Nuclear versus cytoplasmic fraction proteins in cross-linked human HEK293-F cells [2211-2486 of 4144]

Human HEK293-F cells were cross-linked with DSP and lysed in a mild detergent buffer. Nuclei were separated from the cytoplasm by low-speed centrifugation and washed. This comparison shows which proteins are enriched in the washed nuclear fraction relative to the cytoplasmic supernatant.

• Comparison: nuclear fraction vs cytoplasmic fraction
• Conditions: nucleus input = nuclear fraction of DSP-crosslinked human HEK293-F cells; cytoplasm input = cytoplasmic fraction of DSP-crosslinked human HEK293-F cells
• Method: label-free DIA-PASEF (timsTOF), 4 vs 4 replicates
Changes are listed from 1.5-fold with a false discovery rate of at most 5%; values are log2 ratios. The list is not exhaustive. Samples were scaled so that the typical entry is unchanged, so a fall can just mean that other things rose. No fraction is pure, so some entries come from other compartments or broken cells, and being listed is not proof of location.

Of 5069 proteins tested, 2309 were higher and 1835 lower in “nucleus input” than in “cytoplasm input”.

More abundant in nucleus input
• ZFPL1 | +2.5
• NOVA1 | +2.5
• PCID2 | +2.5
• TOR1AIP1 | +2.5
• EMG1 | +2.5
• SETDB1 | +2.5
• ELOA | +2.5
• ELF2 | +2.5
• UQCR10 | +2.5
• SENP6 | +2.5
• POLR1H | +2.5
• SALL2 | +2.5
• KIF4A | +2.5
• GTF2H4 | +2.5
• B3GAT3 | +2.5
• CDPF1 | +2.5
• CYC1 | +2.5
• PWP1 | +2.5
• AMOT | +2.4
• POLR2G | +2.4
• WDHD1 | +2.4
• NCBP1 | +2.4
• TLK2 | +2.4
• PPWD1 | +2.4
• PTBP3 | +2.4
• GLIPR2 | +2.4
• HEATR1 | +2.4
• BACC1 | +2.4
• SUPT7L | +2.4
• APOBEC3C | +2.4
• MLF2 | +2.4
• IWS1 | +2.4
• NUP37 | +2.4
• YEATS4 | +2.4
• SPTBN2 | +2.4
• EXOSC10 | +2.4
• ATAD1 | +2.4
• CD2BP2 | +2.4
• EXOSC1 | +2.4
• RAI14 | +2.4
• CHAF1B | +2.4
• CTNNB1 | +2.4
• MNX1 | +2.4
• STOML2 | +2.4
• AEBP2 | +2.4
• RRP12 | +2.4
• DIMT1 | +2.4
• LEMD2 | +2.4
• TAF6L | +2.4
• FAM169A | +2.4
• WDR89 | +2.4
• POLR1G | +2.4
• DDX49 | +2.4
• PRCC | +2.4
• DCAF7 | +2.4
• DSN1 | +2.4
• JUP | +2.4
• DDX39A | +2.4
• LIMA1 | +2.4
• WRNIP1 | +2.4
• CCDC12 | +2.4
• CUX1 | +2.4
• SAP30BP | +2.4
• GALNT1 | +2.4
• EXOSC3 | +2.4
• NDUFB10 | +2.3
• ACTR5 | +2.3
• FARP1 | +2.3
• RECQL4 | +2.3
• UTRN | +2.3
• CDK7 | +2.3
• NCAPD3 | +2.3
• TSSC4 | +2.3
• ZNF629 | +2.3
• PBX2 | +2.3
• GALNT7 | +2.3
• ARID3A | +2.3
• KIN | +2.3
• ALKBH5 | +2.3
• LRWD1 | +2.3
• INTS14 | +2.3
• ESS2 | +2.3
• AMOTL1 | +2.3
• MTREX | +2.3
• POLR2I | +2.3
• CFAP20 | +2.3
• CDK9 | +2.3
• PSIP1 | +2.3
• KIFC1 | +2.3
• LSM6 | +2.3
• TYK2 | +2.3
• RFC1 | +2.3
• NDUFA13 | +2.3
• NDUFA10 | +2.3
• NOVA2 | +2.3
• SPTAN1 | +2.3
• GOLGA5 | +2.3
• LMO7 | +2.3

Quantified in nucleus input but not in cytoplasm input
• ATXN1L | 4/4 replicates
• SLX4 | 4/4 replicates
• YAF2 | 4/4 replicates
• VEZF1 | 4/4 replicates
• ZC3H8 | 4/4 replicates
• CHPF | 4/4 replicates
• BACH2 | 4/4 replicates
• ZKSCAN8 | 4/4 replicates
• TGS1 | 4/4 replicates
• TLK1 | 4/4 replicates
• CYB5R1 | 4/4 replicates
• ZNF316 | 4/4 replicates
• PTPRG | 4/4 replicates
• ZXDC | 4/4 replicates
• ZMYM6 | 4/4 replicates
• ZNF616 | 4/4 replicates
• SDK1 | 4/4 replicates
• SYNM | 4/4 replicates
• ZNF746 | 4/4 replicates
• REV1 | 4/4 replicates
• EPC1 | 4/4 replicates
• MTBP | 4/4 replicates
• ZNF646 | 4/4 replicates
• CNNM4 | 4/4 replicates
• ZNF507 | 4/4 replicates
• KDM4A | 4/4 replicates
• BRF1 | 4/4 replicates
• APTX | 4/4 replicates
• HMX1 | 4/4 replicates
• FBXL3 | 4/4 replicates
• UXS1 | 4/4 replicates
• MAFG | 4/4 replicates
• ZNF189 | 4/4 replicates
• SFMBT1 | 4/4 replicates
• ZC3H10 | 4/4 replicates
• ZNF689 | 4/4 replicates
• ZNF274 | 4/4 replicates
• MSANTD2 | 4/4 replicates
• FOXD2 | 4/4 replicates
• PINX1 | 4/4 replicates
• MUS81 | 4/4 replicates
• MRNIP | 4/4 replicates
• ZFPM1 | 4/4 replicates
• FAM76B | 4/4 replicates
• KLHL29 | 4/4 replicates
• SGO2 | 4/4 replicates
• CCDC51 | 4/4 replicates
• PEAK1 | 4/4 replicates
• GZF1 | 4/4 replicates
• DLX6 | 4/4 replicates
• POLQ | 4/4 replicates
• ZEB1 | 4/4 replicates
• PWWP2A | 4/4 replicates
• JRKL | 4/4 replicates
• CENPN | 4/4 replicates
• RAD54L | 4/4 replicates
• ZNF219 | 4/4 replicates
• TIGD2 | 4/4 replicates
• ZDHHC13 | 4/4 replicates
• PIMREG | 4/4 replicates
• ZNF282 | 4/4 replicates
• ZNF777 | 4/4 replicates
• EEPD1 | 4/4 replicates
• ROBO1 | 4/4 replicates
• ETV3 | 4/4 replicates
• CENPT | 4/4 replicates
• CHFR | 4/4 replicates
• GALNT16 | 4/4 replicates
• C2CD2 | 4/4 replicates
• FAM171A2 | 4/4 replicates
• PIK3CA | 4/4 replicates
• ANOS1 | 4/4 replicates
• TAF4B | 4/4 replicates
• PLEKHG1 | 4/4 replicates
• PLCD3 | 4/4 replicates
• SIX5 | 4/4 replicates
• ABCC4 | 4/4 replicates
• TOPORS | 4/4 replicates
• MBD6 | 4/4 replicates
• ATP7A | 4/4 replicates

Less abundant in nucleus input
• EIF2S3 | -1.8
• CASP3 | -1.8
• TSNAX | -1.8
• SH3GL1 | -1.8
• RANBP1 | -1.8
• DHCR24 | -1.8
• PDK3 | -1.8
• EZR | -1.8
• TALDO1 | -1.8
• TBC1D15 | -1.8
• TCF25 | -1.8
• RARS1 | -1.8
• NT5DC1 | -1.8
• ME2 | -1.8
• PDCL | -1.8
• ANP32B | -1.8
• DHX29 | -1.8
• NHERF1 | -1.8
• MAP2K4 | -1.8
• NIT1 | -1.8
• HSPH1 | -1.8
• HSDL1 | -1.8
• AS3MT | -1.8
• EIF3D | -1.8
• RIC8A | -1.8
• STK26 | -1.8
• GAPVD1 | -1.8
• HAGH | -1.8
• CLIC4 | -1.8
• CYB5R3 | -1.8
• NT5C2 | -1.8
• YARS2 | -1.8
• NECAP1 | -1.8
• DTNBP1 | -1.8
• AVL9 | -1.8
• CHMP3 | -1.8
• ACADVL | -1.8
• PCBD1 | -1.8
• TMX1 | -1.8
• STK4 | -1.8
• RPS15 | -1.8
• EIF3B | -1.8
• SNX1 | -1.8
• PRMT5 | -1.8
• CAP1 | -1.8
• GSK3A | -1.8
• SIRT2 | -1.8
• DNAAF10 | -1.8
• ABRAXAS2 | -1.8
• HDDC3 | -1.8
• CDC37 | -1.8
• ALDH16A1 | -1.7
• LNPK | -1.7
• SRP72 | -1.7
• PNPO | -1.7
• GOLT1B | -1.7
• OSBPL11 | -1.7
• GABARAPL2 | -1.7
• CHMP2B | -1.7
• KIFBP | -1.7
• THUMPD3 | -1.7
• SAMD4B | -1.7
• EEF1D | -1.7
• CSDE1 | -1.7
• LRPAP1 | -1.7
• FKBP1A | -1.7
• CDC42 | -1.7
• YKT6 | -1.7
• RO60 | -1.7
• CAPRIN1 | -1.7
• RPS6KA1 | -1.7
• CSK | -1.7
• RDH11 | -1.7
• MARS1 | -1.7
• UBA3 | -1.7
• QTRT2 | -1.7
• LARP1 | -1.7
• STRAP | -1.7
• ZYX | -1.7
• LRBA | -1.7
• MAPRE1 | -1.7
• KIF5C | -1.7
• EIF3M | -1.7
• NIPSNAP3A | -1.7
• GCLM | -1.7
• PDLIM1 | -1.7
• MAT2A | -1.7
• LARS1 | -1.7
• GFM1 | -1.7
• UFC1 | -1.7
• MTM1 | -1.7
• PAAF1 | -1.7
• SLC3A2 | -1.7
• CXorf38 | -1.7
• VBP1 | -1.7
• TARS2 | -1.7
• UBE2D3 | -1.7
• CHID1 | -1.6